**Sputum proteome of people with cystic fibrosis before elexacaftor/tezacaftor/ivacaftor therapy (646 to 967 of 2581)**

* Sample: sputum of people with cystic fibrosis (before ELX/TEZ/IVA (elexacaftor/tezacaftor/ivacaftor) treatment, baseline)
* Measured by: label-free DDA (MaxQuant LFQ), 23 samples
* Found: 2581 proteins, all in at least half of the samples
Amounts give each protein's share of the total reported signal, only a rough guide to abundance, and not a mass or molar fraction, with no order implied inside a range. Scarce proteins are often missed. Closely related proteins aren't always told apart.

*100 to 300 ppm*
* Complex I assembly factor ACAD9, mitochondrial (ACAD9) [Q9H845]
* Adenosylhomocysteinase (AHCY) [P23526]
* AP-2 complex subunit alpha-1 (AP2A1) [O95782]
* V-type proton ATPase subunit d 1 (ATP6V0D1) [P61421]
* Protein BRICK1 (BRK1) [Q8WUW1]
* Calcium-binding protein 39 (CAB39) [Q9Y376]
* Calcium/calmodulin-dependent protein kinase type II subunit gamma (CAMK2G) [Q13555]
* T-complex protein 1 subunit zeta (CCT6A) [P40227]
* Clusterin (CLU) [P10909]
* Bifunctional coenzyme A synthase (COASY) [Q13057]
* Coatomer subunit zeta-1 (COPZ1) [P61923]
* Cystatin-C (CST3) [P01034]
* Diacylglycerol kinase alpha (DGKA) [P23743]
* ATP-dependent RNA helicase A (DHX9) [Q08211]
* Dedicator of cytokinesis protein 11 (DOCK11) [Q5JSL3]
* Developmentally-regulated GTP-binding protein 2 (DRG2) [P55039]
* Desmoplakin (DSP) [P15924]
* Envoplakin (EVPL) [Q92817]
* Guanine nucleotide-binding protein subunit alpha-13 (GNA13) [Q14344]
* G protein-coupled receptor kinase 6 (GRK6) [P43250]
* Peroxisomal multifunctional enzyme type 2 (HSD17B4) [P51659]
* Immunoglobulin heavy variable 3-64D (IGHV3-64D) [A0A0J9YX35]
* Immunoglobulin lambda variable 3-21 (IGLV3-21) [P80748]
* Voltage-gated potassium channel subunit beta-2 (KCNAB2) [Q13303]
* Galectin-3 (LGALS3) [P17931]
* Leucyl-cystinyl aminopeptidase (LNPEP) [Q9UIQ6]
* Nck-associated protein 1-like (NCKAP1L) [P55160]
* NADH-ubiquinone oxidoreductase 75 kDa subunit, mitochondrial (NDUFS1) [P28331]
* NADH dehydrogenase [ubiquinone] flavoprotein 1, mitochondrial (NDUFV1) [P49821]
* Protein Niban 1 (NIBAN1) [Q9BZQ8]
* Serine/threonine-protein kinase OSR1 (OXSR1) [O95747]
* Parkinson disease protein 7 (PARK7) [Q99497]
* ATP-dependent 6-phosphofructokinase, liver type (PFKL) [P17858]
* Prohibitin 1 (PHB1) [P35232]
* Proteoglycan 3 (PRG3) [Q9Y2Y8]
* Proteasome subunit beta type-10 (PSMB10) [P40306]
* Receptor-type tyrosine-protein phosphatase eta (PTPRJ) [Q12913]
* Ras-related protein Rab-14 (RAB14) [P61106]
* Ribonuclease inhibitor (RNH1) [P13489]
* Splicing factor, proline- and glutamine-rich (SFPQ) [P23246]
* Stomatin-like protein 2, mitochondrial (STOML2) [Q9UJZ1]
* Activated RNA polymerase II transcriptional coactivator p15 (SUB1) [P53999]
* Target of Myb1 membrane trafficking protein (TOM1) [O60784]
* WASH complex subunit 4 (WASHC4) [Q2M389]

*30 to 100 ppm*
* ATP-binding cassette sub-family A member 13 (ABCA13) [Q86UQ4]
* 3-ketoacyl-CoA thiolase, mitochondrial (ACAA2) [P42765]
* Medium-chain specific acyl-CoA dehydrogenase, mitochondrial (ACADM) [P11310]
* ATP-citrate synthase (ACLY) [P53396]
* Aconitate hydratase, mitochondrial (ACO2) [Q99798]
* Acyl-coenzyme A thioesterase 9, mitochondrial (ACOT9) [Q9Y305]
* Long-chain-fatty-acid--CoA ligase 4 (ACSL4) [O60488]
* Adenosine deaminase (ADA) [P00813]
* Disintegrin and metalloproteinase domain-containing protein 10 (ADAM10) [O14672]
* Alpha-adducin (ADD1) [P35611]
* Alkyldihydroxyacetonephosphate synthase, peroxisomal (AGPS) [O00116]
* Anterior gradient protein 2 homolog (AGR2) [O95994]
* Angiotensinogen (AGT) [P01019]
* Type-1 angiotensin II receptor-associated protein (AGTRAP) [Q6RW13]
* Neuroblast differentiation-associated protein AHNAK (AHNAK) [Q09666]
* Alpha-2-HS-glycoprotein (AHSG) [P02765]
* Adenylate kinase 2, mitochondrial (AK2) [P54819]
* Delta-aminolevulinic acid dehydratase (ALAD) [P13716]
* Aldehyde dehydrogenase, dimeric NADP-preferring (ALDH3A1) [P30838]
* Fructose-bisphosphate aldolase C (ALDOC) [P09972]
* Alkaline phosphatase, tissue-nonspecific isozyme (ALPL) [P05186]
* Ankyrin repeat domain-containing protein 22 (ANKRD22) [Q5VYY1]
* AP-2 complex subunit beta (AP2B1) [P63010]
* AP-3 complex subunit delta-1 (AP3D1) [O14617]
* Amyloid beta A4 precursor protein-binding family B member 1-interacting protein (APBB1IP) [Q7Z5R6]
* Serum amyloid P-component (APCS) [P02743]
* Apolipoprotein A-I (APOA1) [P02647]
* Beta-2-glycoprotein 1 (APOH) [P02749]
* Coatomer subunit delta (ARCN1) [P48444]
* Rho GTPase-activating protein 25 (ARHGAP25) [P42331]
* Rho guanine nucleotide exchange factor 1 (ARHGEF1) [Q92888]
* Rho guanine nucleotide exchange factor 2 (ARHGEF2) [Q92974]
* Beta-arrestin-2 (ARRB2) [P32121]
* Atlastin-3 (ATL3) [Q6DD88]
* Sodium/potassium-transporting ATPase subunit alpha-1 (ATP1A1) [P05023]
* Sarcoplasmic/endoplasmic reticulum calcium ATPase 3 (ATP2A3) [Q93084]
* ATP synthase F(1) complex subunit gamma, mitochondrial (ATP5F1C) [P36542]
* ATP synthase F(0) complex subunit g, mitochondrial (ATP5MG) [O75964]
* ATP synthase peripheral stalk subunit b, mitochondrial (ATP5PB) [P24539]
* V-type proton ATPase subunit S1 (ATP6AP1) [Q15904]
* V-type proton ATPase 116 kDa subunit a 1 (ATP6V0A1) [Q93050]
* V-type proton ATPase subunit B, brain isoform (ATP6V1B2) [P21281]
* Phospholipid-transporting ATPase IA (ATP8A1) [Q9Y2Q0]
* Beta-2-microglobulin (B2M) [P61769]
* Biliverdin reductase A (BLVRA) [P53004]
* Ester hydrolase C11orf54 (C11orf54) [Q9H0W9]
* Complement component C9 (C9) [P02748]
* Carbonic anhydrase 4 (CA4) [P22748]
* Calcyphosin (CAPS) [Q13938]
* Caspase-1 (CASP1) [P29466]
* T-complex protein 1 subunit beta (CCT2) [P78371]
* T-complex protein 1 subunit gamma (CCT3) [P49368]
* T-complex protein 1 subunit delta (CCT4) [P50991]
* T-complex protein 1 subunit theta (CCT8) [P50990]
* Monocyte differentiation antigen CD14 (CD14) [P08571]
* Charged multivesicular body protein 4b (CHMP4B) [Q9H444]
* Calcineurin B homologous protein 1 (CHP1) [Q99653]
* Coatomer subunit beta (COPB1) [P53618]
* Coronin-1C (CORO1C) [Q9ULV4]
* Coronin-7 (CORO7) [P57737]
* Cytochrome c oxidase subunit 6C (COX6C) [P09669]
* Carnitine O-palmitoyltransferase 2, mitochondrial (CPT2) [P23786]
* Cathepsin B (CTSB) [P07858]
* Protein CutA (CUTA) [O60888]
* Aspartate--tRNA ligase, cytoplasmic (DARS1) [P14868]
* Probable ATP-dependent RNA helicase DDX17 (DDX17) [Q92841]
* Spliceosome RNA helicase DDX39B (DDX39B) [Q13838]
* Dehydrogenase/reductase SDR family member 7 (DHRS7) [Q9Y394]
* Dihydrolipoyl dehydrogenase, mitochondrial (DLD) [P09622]
* Dynein axonemal heavy chain 1 (DNAH1) [Q9P2D7]
* DnaJ homolog subfamily C member 13 (DNAJC13) [O75165]
* Docking protein 3 (DOK3) [Q7L591]
* Dipeptidyl peptidase 2 (DPP7) [Q9UHL4]
* 3-beta-hydroxysteroid-Delta(8),Delta(7)-isomerase (EBP) [Q15125]
* Elongation factor 1-beta (EEF1B2) [P24534]
* Elongation factor 1-delta (EEF1D) [P29692]
* Eukaryotic translation initiation factor 4 gamma 2 (EIF4G2) [P78344]
* Engulfment and cell motility protein 1 (ELMO1) [Q92556]
* Epoxide hydrolase 1 (EPHX1) [P07099]
* Erlin-1 (ERLIN1) [O75477]
* Protein EVI2B (EVI2B) [P34910]
* Fumarylacetoacetase (FAH) [P16930]
* Fatty acid synthase (FASN) [P49327]
* NADPH:adrenodoxin oxidoreductase, mitochondrial (FDXR) [P22570]
* Tyrosine-protein kinase Fes/Fps (FES) [P07332]
* Protein flightless-1 homolog (FLII) [Q13045]
* Glutamate--cysteine ligase regulatory subunit (GCLM) [P48507]
* Rab GDP dissociation inhibitor alpha (GDI1) [P31150]
* ATPase GET3 (GET3) [O43681]
* Elongation factor G, mitochondrial (GFM1) [Q96RP9]
* Golgi-associated plant pathogenesis-related protein 1 (GLIPR2) [Q9H4G4]
* Glutaredoxin-1 (GLRX) [P35754]
* Glycolipid transfer protein (GLTP) [Q9NZD2]
* Glutamate dehydrogenase 1, mitochondrial (GLUD1/GLUD2) [P00367]
* Ganglioside GM2 activator (GM2A) [P17900]
* Glucosamine-6-phosphate deaminase 1 (GNPDA1) [P46926]
* Aspartate aminotransferase, cytoplasmic (GOT1) [P17174]
* Aspartate aminotransferase, mitochondrial (GOT2) [P00505]
* Glutathione peroxidase 3 (GPX3) [P22352]
* Progranulin (GRN) [P28799]
* Gasdermin-D (GSDMD) [P57764]
* Glutathione synthetase (GSS) [P48637]
* Glutathione S-transferase A2 (GSTA2/GSTA1/GSTA3) [P09210]
* Glutathione S-transferase kappa 1 (GSTK1) [Q9Y2Q3]
* GDH/6PGL endoplasmic bifunctional protein (H6PD) [O95479]
* Hydroxyacyl-coenzyme A dehydrogenase, mitochondrial (HADH) [Q16836]
* Haloacid dehalogenase-like hydrolase domain-containing protein 2 (HDHD2) [Q9H0R4]
* Heme-binding protein 2 (HEBP2) [Q9Y5Z4]
* Beta-hexosaminidase subunit alpha (HEXA) [P06865]
* Beta-hexosaminidase subunit beta (HEXB) [P07686]
* HLA class I histocompatibility antigen, A alpha chain (HLA-A) [P04439]
* HLA class I histocompatibility antigen, B alpha chain (HLA-B) [P01889]
* Hydroxymethylglutaryl-CoA lyase, mitochondrial (HMGCL) [P35914]
* Heterogeneous nuclear ribonucleoprotein A1 (HNRNPA1/HNRNPA1L2/HNRNPA1L3) [P09651]
* Heterogeneous nuclear ribonucleoprotein D0 (HNRNPD) [Q14103]
* Heterogeneous nuclear ribonucleoprotein F (HNRNPF) [P52597]
* Heterogeneous nuclear ribonucleoprotein H3 (HNRNPH3) [P31942]
* Heterogeneous nuclear ribonucleoprotein U (HNRNPU) [Q00839]
* HCLS1-binding protein 3 (HS1BP3) [Q53T59]
* Very-long-chain 3-oxoacyl-CoA reductase (HSD17B12) [Q53GQ0]
* Heat shock 70 kDa protein 4 (HSPA4) [P34932]
* Voltage-gated hydrogen channel 1 (HVCN1) [Q96D96]
* Hydrocephalus-inducing protein homolog (HYDIN) [Q4G0P3]
* Hypoxia up-regulated protein 1 (HYOU1) [Q9Y4L1]
* Immunoglobulin heavy variable 1-2 (IGHV1-2) [P23083]
* Immunoglobulin heavy variable 1-69 (IGHV1-69) [P01742]
* Immunoglobulin heavy variable 3-30-5 (IGHV3-30-5/IGHV3-30/IGHV3-23) [P0DP03]
* Immunoglobulin heavy variable 4-4 (IGHV4-4) [A0A075B6R2]
* Immunoglobulin kappa variable 1-6 (IGKV1-6) [A0A0C4DH72]
* Immunoglobulin lambda variable 2-18 (IGLV2-18) [A0A075B6J9]
* Scaffold protein ILK (ILK) [Q13418]
* MICOS complex subunit MIC60 (IMMT) [Q16891]
* Inositol monophosphatase 1 (IMPA1) [P29218]
* E3 ubiquitin-protein ligase Itchy homolog (ITCH) [Q96J02]
* Integrin alpha-X (ITGAX) [P20702]
* Inter-alpha-trypsin inhibitor heavy chain H4 (ITIH4) [Q14624]
* BTB/POZ domain-containing protein KCTD12 (KCTD12) [Q96CX2]
* Plasma kallikrein (KLKB1) [P03952]
* Keratin, type I cytoskeletal 17 (KRT17) [Q04695]
* Ragulator complex protein LAMTOR3 (LAMTOR3) [Q9UHA4]
* Galectin-1 (LGALS1) [P09382]
* Lon protease homolog, mitochondrial (LONP1) [P36776]
* Leucine-rich repeat serine/threonine-protein kinase 2 (LRRK2) [Q5S007]
* U6 snRNA-associated Sm-like protein LSm2 (LSM2) [Q9Y333]
* U6 snRNA-associated Sm-like protein LSm8 (LSM8) [O95777]
* Leukocyte-specific transcript 1 protein (LST1) [O00453]
* Acyl-protein thioesterase 1 (LYPLA1) [O75608]
* Lysosomal alpha-mannosidase (MAN2B1) [O00754]
* Dual specificity mitogen-activated protein kinase kinase 1 (MAP2K1) [Q02750]
* Dual specificity mitogen-activated protein kinase kinase 3 (MAP2K3) [P46734]
* Malignant T-cell-amplified sequence 1 (MCTS1) [Q9ULC4]
* Calcium uniporter protein, mitochondrial (MCU) [Q8NE86]
* [F-actin]-monooxygenase MICAL1 (MICAL1) [Q8TDZ2]
* Macrophage migration inhibitory factor (MIF) [P14174]
* MOB kinase activator 1A (MOB1A/MOB1B) [Q9H8S9]
* Mannosyl-oligosaccharide glucosidase (MOGS) [Q13724]
* Mannose-P-dolichol utilization defect 1 protein (MPDU1) [O75352]
* Mitochondrial peptide methionine sulfoxide reductase (MSRA) [Q9UJ68]
* Myeloid-derived growth factor (MYDGF) [Q969H8]
* NAD kinase (NADK) [O95544]
* Alpha-soluble NSF attachment protein (NAPA) [P54920]
* Nicotinate phosphoribosyltransferase (NAPRT) [Q6XQN6]
* NAD(P)H-hydrate epimerase (NAXE) [Q8NCW5]
* Neurobeachin-like protein 2 (NBEAL2) [Q6ZNJ1]
* NADH dehydrogenase [ubiquinone] 1 alpha subcomplex subunit 9, mitochondrial (NDUFA9) [Q16795]
* NADH dehydrogenase [ubiquinone] 1 beta subcomplex subunit 9 (NDUFB9) [Q9Y6M9]
* Thioredoxin domain-containing protein 6 (NME9) [Q86XW9]
* BOS complex subunit NOMO2 (NOMO2/NOMO1/NOMO3) [Q5JPE7]
* Non-POU domain-containing octamer-binding protein (NONO) [Q15233]
* Nucleobindin-2 (NUCB2) [P80303]
* Nuclear transport factor 2 (NUTF2) [P61970]
* Obg-like ATPase 1 (OLA1) [Q9NTK5]
* Alpha-1-acid glycoprotein 2 (ORM2) [P19652]
* Ubiquitin thioesterase OTUB1 (OTUB1) [Q96FW1]
* Proliferation-associated protein 2G4 (PA2G4) [Q9UQ80]
* Polyadenylate-binding protein 1 (PABPC1/PABPC3) [P11940]
* Gamma-parvin (PARVG) [Q9HBI0]
* Protein-L-isoaspartate(D-aspartate) O-methyltransferase (PCMT1) [P22061]
* Prenylcysteine oxidase 1 (PCYOX1) [Q9UHG3]
* Pyruvate dehydrogenase E1 component subunit beta, mitochondrial (PDHB) [P11177]
* Phosphatidylinositol 3-kinase regulatory subunit alpha (PIK3R1) [P27986]
* Type 2 phosphatidylinositol 4,5-bisphosphate 4-phosphatase (PIP4P2) [Q8N4L2]
* 1-phosphatidylinositol 4,5-bisphosphate phosphodiesterase gamma-2 (PLCG2) [P16885]
* Plectin (PLEC) [Q15149]
* Plasminogen (PLG) [P00747]
* Procollagen-lysine,2-oxoglutarate 5-dioxygenase 1 (PLOD1) [Q02809]
* Serine/threonine-protein phosphatase 2A 56 kDa regulatory subunit alpha isoform (PPP2R5A) [Q15172]
* Serine/threonine-protein phosphatase 2B catalytic subunit beta isoform (PPP3CB) [P16298]
* PML-RARA-regulated adapter molecule 1 (PRAM1) [Q96QH2]
* Basic salivary proline-rich protein 3 (PRB3) [Q04118]
* Prolyl endopeptidase (PREP) [P48147]
* Phosphatidylinositol 3,4,5-trisphosphate-dependent Rac exchanger 1 protein (PREX1) [Q8TCU6]
* cAMP-dependent protein kinase type I-alpha regulatory subunit (PRKAR1A) [P10644]
* Prostasin (PRSS8) [Q16651]
* Proteasome subunit beta type-4 (PSMB4) [P28070]
* 26S proteasome non-ATPase regulatory subunit 11 (PSMD11) [O00231]
* Proteasome activator complex subunit 2 (PSME2) [Q9UL46]
* Polypyrimidine tract-binding protein 1 (PTBP1) [P26599]
* Pentraxin-related protein PTX3 (PTX3) [P26022]
* Paxillin (PXN) [P49023]
* Apoptosis-associated speck-like protein containing a CARD (PYCARD) [Q9ULZ3]
* Ras-related protein Rab-2A (RAB2A) [P61019]
* Ras-related protein Rab-32 (RAB32) [Q13637]
* Ras-related protein Rab-3D (RAB3D) [O95716]
* Ras-related protein Rab-5B (RAB5B) [P61020]
* Ras-related protein Rap-2b (RAP2B) [P61225]
* RAS protein activator like-3 (RASAL3) [Q86YV0]
* Ras association domain-containing protein 2 (RASSF2) [P50749]
* Oxygen-regulated protein 1 (RP1) [P56715]
* Large ribosomal subunit protein uL5 (RPL11) [P62913]
* Large ribosomal subunit protein eL24 (RPL24) [P83731]
* Large ribosomal subunit protein uL10 (RPLP0/RPLP0P6) [P05388]
* Small ribosomal subunit protein uS5 (RPS2) [P15880]
* Small ribosomal subunit protein uS10 (RPS20) [P60866]
* Small ribosomal subunit protein eS25 (RPS25) [P62851]
* Small ribosomal subunit protein eS7 (RPS7) [P62081]
* Small ribosomal subunit protein uS2 (RPSA/RPSA2) [P08865]
* Protein S100-A10 (S100A10) [P60903]
* Sterile alpha motif domain-containing protein 9 (SAMD9) [Q5K651]
* Deoxynucleoside triphosphate triphosphohydrolase SAMHD1 (SAMHD1) [Q9Y3Z3]
* Succinate dehydrogenase [ubiquinone] flavoprotein subunit, mitochondrial (SDHA) [P31040]
* Succinate dehydrogenase [ubiquinone] iron-sulfur subunit, mitochondrial (SDHB) [P21912]
* Protein transport protein Sec23A (SEC23A) [Q15436]
* Methanethiol oxidase (SELENBP1) [Q13228]
* Septin-7 (SEPTIN7) [Q16181]
* Serpin B8 (SERPINB8) [P50452]
* 14-3-3 protein sigma (SFN) [P31947]
* Tyrosine-protein phosphatase non-receptor type substrate 1 (SIRPA) [P78324]
* Mitochondrial 2-oxoglutarate/malate carrier protein (SLC25A11) [Q02978]
* Mitochondrial adenyl nucleotide antiporter SLC25A24 (SLC25A24) [Q6NUK1]
* Mitochondrial glutathione transporter SLC25A40 (SLC25A40) [Q8TBP6]
* ADP/ATP translocase 3 (SLC25A6) [P12236]
* Choline transporter-like protein 1 (SLC44A1) [Q8WWI5]
* Structural maintenance of chromosomes flexible hinge domain-containing protein 1 (SMCHD1) [A6NHR9]
* Synaptosomal-associated protein 23 (SNAP23) [O00161]
* Sorting nexin-3 (SNX3) [O60493]
* Cornifin-B (SPRR1B) [P22528]
* Small proline-rich protein 2D (SPRR2D/SPRR2B) [P22532]
* Spectrin alpha chain, non-erythrocytic 1 (SPTAN1) [Q13813]
* Sorcin (SRI) [P30626]
* Signal transducer and activator of transcription 1-alpha/beta (STAT1) [P42224]
* Signal transducer and activator of transcription 3 (STAT3) [P40763]
* Signal transducer and activator of transcription 5B (STAT5B) [P51692]
* Serine/threonine-protein kinase 38 (STK38) [Q15208]
* Dolichyl-diphosphooligosaccharide--protein glycosyltransferase subunit STT3A (STT3A) [P46977]
* Succinate--CoA ligase [GDP-forming] subunit beta, mitochondrial (SUCLG2) [Q96I99]
* Heterogeneous nuclear ribonucleoprotein Q (SYNCRIP) [O60506]
* Antigen peptide transporter 1 (TAP1) [Q03518]
* Tapasin (TAPBP) [O15533]
* Thromboxane-A synthase (TBXAS1) [P24557]
* Metalloproteinase inhibitor 2 (TIMP2) [P16035]
* Transmembrane channel-like protein 5 (TMC5) [Q6UXY8]
* Transmembrane emp24 domain-containing protein 5 (TMED5) [Q9Y3A6]
* Cell cycle control protein 50A (TMEM30A) [Q9NV96]
* Transmembrane protein 33 (TMEM33) [P57088]
* Thioredoxin-related transmembrane protein 1 (TMX1) [Q9H3N1]
* Thioredoxin-related transmembrane protein 4 (TMX4) [Q9H1E5]
* Tumor necrosis factor alpha-induced protein 2 (TNFAIP2) [Q03169]
* Tumor necrosis factor alpha-induced protein 8 (TNFAIP8) [O95379]
* Toll-interacting protein (TOLLIP) [Q9H0E2]
* Tubulin polymerization-promoting protein family member 3 (TPPP3) [Q9BW30]
* Translin-associated protein X (TSNAX) [Q99598]
* Tubulin--tyrosine ligase-like protein 12 (TTLL12) [Q14166]
* Thioredoxin domain-containing protein 5 (TXNDC5) [Q8NBS9]
* Ubiquitin-conjugating enzyme E2 variant 1 (UBE2V1) [Q13404]
* UDP-glucose:glycoprotein glucosyltransferase 1 (UGGT1) [Q9NYU2]
* Cytochrome b-c1 complex subunit 2, mitochondrial (UQCRC2) [P22695]
* Ubiquitin carboxyl-terminal hydrolase 5 (USP5) [P45974]
* Vesicle-associated membrane protein 7 (VAMP7) [P51809]
* Vesicle-associated membrane protein 8 (VAMP8) [Q9BV40]
* Villin-like protein (VILL) [O15195]
* Vitelline membrane outer layer protein 1 homolog (VMO1) [Q7Z5L0]
* Pantetheinase (VNN1) [O95497]
* Exportin-1 (XPO1) [O14980]
* X-ray repair cross-complementing protein 6 (XRCC6) [P12956]
* 14-3-3 protein eta (YWHAH) [Q04917]
* 14-3-3 protein theta (YWHAQ) [P27348]
* Zyxin (ZYX) [Q15942]